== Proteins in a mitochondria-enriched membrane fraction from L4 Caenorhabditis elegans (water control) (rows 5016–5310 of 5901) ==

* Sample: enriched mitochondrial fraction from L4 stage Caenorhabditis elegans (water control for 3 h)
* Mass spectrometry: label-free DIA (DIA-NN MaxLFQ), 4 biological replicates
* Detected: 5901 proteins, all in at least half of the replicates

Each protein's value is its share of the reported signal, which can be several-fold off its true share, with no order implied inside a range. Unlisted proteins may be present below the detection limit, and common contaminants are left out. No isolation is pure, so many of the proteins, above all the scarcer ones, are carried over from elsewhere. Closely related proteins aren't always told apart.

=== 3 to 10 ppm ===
Probable acyl-CoA dehydrogenase 6 (acdh-6); Endoprotease aex-5 (aex-5); Serine/threonine-protein kinase akt-2 (akt-2); Actin-like protein C08B11.6 (arp-6); B0432.7a; Chromosomal passenger complex protein bir-1 (bir-1); BRCA1-associated protein homolog 2 (brap-2); Beta-1,4-N-acetylgalactosaminyltransferase bre-4 (bre-4); C01A2.4; C01G10.11a; Protein kinase domain-containing protein (C04A11.3a); Methyltransf_21 domain-containing protein (C04F1.1); Mitogen-activated protein kinase (C04G6.1a); RING-type domain-containing protein (C06A5.9); G_PROTEIN_RECEP_F1_2 domain-containing protein (C06H5.7); C07E3.3a; DNA ligase IV (C07H6.1); C07H6.8; C09E7.7a; C10B5.3; C10G11.6a; Glutathione peroxidase (C11E4.1); RING-type E3 ubiquitin transferase (C11H1.3); Rho-GAP domain-containing protein (C16C2.3a); BSD domain-containing protein (C16C2.4a).
Innexin (C16E9.4a); C18D11.3; Probable peptidyl-tRNA hydrolase 2 (C24G6.8); C24H11.5b; Isoleucine--tRNA ligase (C25A1.7); C25G4.3a; PDDEXK_1 domain-containing protein (C27H6.9); C30B5.6b; FHA domain-containing protein (C32E8.5); C33D9.1b; Beta-lactamase domain-containing protein (C33F10.7a); C34C6.3; C34F11.9a; C38D4.1a; C39D10.11a; SET domain-containing protein (C41G7.4); C42C1.8; C42D8.1; Aa_trans domain-containing protein (C44B7.6a); C44B9.2; C44B9.4; C44F1.5; C49A9.4; Protein kinase domain-containing protein (C49C3.10a); C3HC-type domain-containing protein (C49H3.9).
C50B8.6; C50F4.8; C50F7.10; C54G4.6; Tyrosine-protein phosphatase (C55B7.3); C56A3.6a; Chromo domain-containing protein cec-4 (cec-4); Cilia- and flagella-associated protein 20 (cfap-20); Cyclin-T1.2 (cit-1.2); CAP-Gly domain-containing linker protein 1 homolog (clip-1); CREB homolog crh-2 (crh-2); Tyrosine-protein kinase csk-1 (csk-1); Putative cytochrome P450 CYP13A5 (cyp-13A5); D1054.11; JmjC domain-containing protein (D2021.1a); D2024.5a; D2089.4a; Phosphatidylinositol 3,4,5-trisphosphate 3-phosphatase and dual-specificity protein phosphatase daf-18 (daf-18); WASH complex subunit homolog 1 (ddl-2); Decapping nuclease dom-3 (dom-3); Zinc finger protein dpff-1 (dpff-1); Mediator of RNA polymerase II transcription subunit 12 (dpy-22); Carboxylic ester hydrolase (E01G6.3); E04F6.15; Enlarged germline granules protein 1 (elli-1).
Splicing factor ESS-2 (ess-2); Recep_L_domain domain-containing protein (F02C9.4); Pyr_redox_2 domain-containing protein (F02H6.5b); FTH domain-containing protein (F08A8.7); Ion_trans_2 domain-containing protein (F08B12.3a); 3-hydroxy-3-methylglutaryl coenzyme A reductase (F08F8.2); F08G12.1; Uncharacterized protein F10E9.3 (F10E9.3); A2M domain-containing protein (F13D2.1a); F14B8.5a; F14E5.5; F14F9.4; F15A4.11; F17C8.1; Protein-S-isoprenylcysteine O-methyltransferase (F21F3.3); F22A3.7; F22E5.9; F22F4.1; DMAP1-binding domain-containing protein (F28B3.4b); F28B4.2a; Col_cuticle_N domain-containing protein (F29B9.9a); F32A11.7; G_PROTEIN_RECEP_F1_2 domain-containing protein (F32D8.10); KLRAQ domain-containing protein (F33E11.3); F33H1.4.
CUB_2 domain-containing protein (F35E12.7a); F37B1.2; USP domain-containing protein (F40F12.5a); F42A10.7; Diacylglycerol kinase (F42A9.1a); Uncharacterized protein F44E2.3 (F44E2.3); Rab-GAP TBC domain-containing protein (F45E6.3); F46A9.6; LisH domain-containing protein (F46B6.5a); F49E2.5l; F52D1.3a; F53C11.4a; F53C11.5a; WD_REPEATS_REGION domain-containing protein (F53C11.8); F54D5.3; F55C5.4; CRAL-TRIO domain-containing protein (F55D12.2a); F56A6.2a; Sulfhydryl oxidase (F56C11.3); Carboxylic ester hydrolase (F56C11.6a); Inheritance of peroxisomes protein 1 (F57B10.9); HCO3_cotransp domain-containing protein (F57F10.1a); F58B3.3; RING-type domain-containing protein (F58B6.3a); F58D5.7.
F59A3.12; F59E12.9; F59F4.3; F59F5.1; Oxaloacetate tautomerase fahd-1, mitochondrial (fahd-1); Protein phosphatase fem-2 (fem-2); E3 SUMO-protein ligase gei-17 (gei-17); Germ layers disorganized gldi-3 (gldi-3); Protein glp-1 (glp-1); Trehalose-phosphatase (gob-1); G protein-coupled receptor kinase 2 (grk-2); Serine/threonine-protein phosphatase PP1-delta (gsp-4/gsp-3); Protein rogdi homolog (H14A12.3); H14N18.4a; H19N07.3a; WSN domain-containing protein (H20J04.1); Checkpoint protein (H26D21.1); Protein kinase domain-containing protein (H37N21.1); Small RNA 2'-O-methyltransferase (henn-1); Homeodomain-interacting protein kinase 1 (hpk-1); Hypersensitive to pore-forming toxin protein 40 (hpo-40); Heat shock transcription factor hsf-1 (hsf-1); Bifunctional heparan sulfate N-deacetylase/N-sulfotransferase 1 (hst-1); Innexin-6 (inx-6); JmjC domain-containing histone demethylation protein 1 (jhdm-1).
K02E10.1; Putative ATP-dependent DNA helicase Q1 (K02F3.12); K02F3.9; Palmitoyltransferase (K02G10.1); Arginyl-tRNA--protein transferase 1 (K07A1.9a); Acyltransferase (K07B1.4a); Cation-transporting ATPase (K07E3.7c); Sister chromatid cohesion protein DCC1 (K09H9.2); Serine/threonine-protein kinase kin-29 (kin-29); Condensin-2 complex subunit kle-2 (kle-2); Kinesin-like protein klp-3 (klp-3); Mediator of RNA polymerase II transcription subunit 7 (let-49); Protein let-653 (let-653); Tat-binding homolog 7 (lex-1); Protein lin-28 (lin-28); Prostaglandin reductase 2 (M106.3a); Col_cuticle_N domain-containing protein (M18.1a); Dual specificity tyrosine-phosphorylation-regulated kinase mbk-1 (mbk-1); Mediator of RNA polymerase II transcription subunit 22 (mdt-22); Histone-lysine N-methyltransferase mes-2 (mes-2); Polycomb protein mes-3 (mes-3); Histone-lysine N-methyltransferase met-2 (met-2); rRNA N(6)-adenosine-methyltransferase metl-5 (metl-5); Matrix non-peptidase homolog 1 (mnp-1); Protein MTO1 homolog, mitochondrial (mtcu-2).
Phosphatidylinositol-3,5-bisphosphate 3-phosphatase MTMR3 (mtm-3); Eukaryotic translation initiation factor 4E-binding protein Mextli homolog (mxt-1); Nudix hydrolase 3 (ndx-3); Protein nud-2 (nud-2); GTPase-activating protein pac-1 (pac-1); 6-phosphofructo-2-kinase/fructose-2,6-bisphosphatase (pfkb-1.2); P granule abnormality protein 2 (pgl-2); Protein pid-2 (pid-2); Mitogen-activated protein kinase pmk-1 (pmk-1); Putative 6-pyruvoyl tetrahydrobiopterin synthase (ptps-1); Rap guanine nucleotide exchange factor (pxf-1); R07E3.6; R07H5.4; Uncharacterized protein R10E11.6 (R10E11.6); Riboflavin kinase (R10H10.6); RRM domain-containing protein (R119.7a); R13A5.3; Protein sidekick homolog (rig-4); DNA-directed RNA polymerases I, II, and III subunit RPABC5 (rpb-10); Probable DNA-directed RNA polymerase II subunit RPB11 (rpb-11); Serine/threonine-protein phosphatase 2A regulatory subunit rsa-1 (rsa-1); Spindle assembly abnormal protein 6 (sas-6); Presenilin sel-12 (sel-12); Tyrosine-protein kinase sid-3 (sid-3); Transcription factor sma-9 (sma-9).
Structural maintenance of chromosomes protein 5 (smc-5); Beta-1,3-galactosyltransferase sqv-2 (sqv-2); Protein sumv-1 (sumv-1); Tyrosine-protein kinase receptor svh-2 (svh-2); Putative syntaxin-2 (syx-2); Putative syntaxin 6 (syx-6); T02E1.3a; T02E9.5; T03F1.9; Moesin\/ezrin\/radixin homolog 1 (T04C9.6a); Aminotran_1_2 domain-containing protein (T04F3.1a); T05A12.3; Peptidase_M14 domain-containing protein (T06A4.1b); T08B1.2a; T08B6.4; T09E8.2; T10B5.6; Lipase_3 domain-containing protein (T10B5.7a); Trafficking protein particle complex subunit 2-like protein (T10F2.5); T19D12.1a; RUN domain-containing protein (T19D7.4); T21C12.1b; T21D12.12; Piwi-like protein (T22H9.3); RF_PROK_I domain-containing protein (T23B5.4a).
T26C11.4a; Neur_chan_LBD domain-containing protein (T27A1.4); Peptidase_M14 domain-containing protein (T27A8.1); DUF19 domain-containing protein (T28A11.2); Putative protein tag-53 (tag-53); Poly [ADP-ribose] polymerase tankyrase (tank-1); Rab GTPase-activating protein tbc-11 (tbc-11); Tubulin-specific chaperone B (tbcb-1); Tubulin-specific chaperone D (tbcd-1); Teneurin-1 (ten-1); Protein kinase C-like 1 (tpa-1); U6 snRNA-specific terminal uridylyltransferase (usip-1); Vacuolar protein sorting-associated protein 33B (vps-33.2); Protein kinase domain-containing protein (VZC374L.1a); Vacuolar protein-sorting-associated protein 25 (W02A11.2); J domain-containing protein (W03A5.7); PDZ domain-containing protein (W03F11.6e); W06D4.2; Phospholipase A(2) (W07A8.2a); Pept_C1 domain-containing protein (W07B8.1a); SAC domain-containing protein (W09C5.7a); Warthog protein 6 (wrt-6); Activin_recp domain-containing protein (Y106G6D.8); COX6C domain-containing protein (Y111B2A.2); Protein-tyrosine-phosphatase (Y113G7C.1).
Carbonic anhydrase (Y116A8C.28c); Lactamase_B domain-containing protein (Y17G7B.3); Y18D10A.1; TTC5_OB domain-containing protein (Y37E3.1); Y38A10A.2; Y38F1A.1; Y39A1A.13a; HECT-type E3 ubiquitin transferase (Y39A1C.2); PDGF_2 domain-containing protein (Y39A3CL.6); Gem-associated protein 2 (Y39A3CR.1a); Y39E4B.10a; WD_REPEATS_REGION domain-containing protein (Y39H10A.6a); B30.2\/SPRY domain-containing protein (Y41E3.11a); Y42H9B.1; Y43B11AR.3; DNA repair protein RAD51 homolog (Y43C5A.6a); DUF547 domain-containing protein (Y45F10A.7b); Y47H9C.8; Major sperm protein (Y48B6A.5); WH1 domain-containing protein (Y50D4C.1a); RUN domain-containing protein (Y51H1A.2a); tRNA N(3)-methylcytidine methyltransferase (Y53F4B.42); Y53F4B.9; J domain-containing protein (Y54E10BL.4); PPM-type phosphatase domain-containing protein (Y54F10BM.1).
C-type lectin domain-containing protein (Y54G2A.39a); Protein KTI12 homolog (Y57G11C.43); Y59A8A.2; Y62E10A.20; Y67H2A.10a; HORMA domain-containing protein (Y69A2AR.30a); Y71F9AL.14; Talin_middle domain-containing protein (Y71G12B.11f); Y73F8A.5; Y75B8A.25; Y87G2A.1; E3 ubiquitin-protein ligase (Y92H12A.2a); UDP-glucuronosyltransferase (ZC443.5); UDP-glucuronosyltransferase (ZC455.4); ZK1055.1; CN hydrolase domain-containing protein (ZK1058.6); RING-type domain-containing protein (ZK1240.2); ZK185.3; ZK418.4; Uncharacterized protein ZK632.2 (ZK632.2).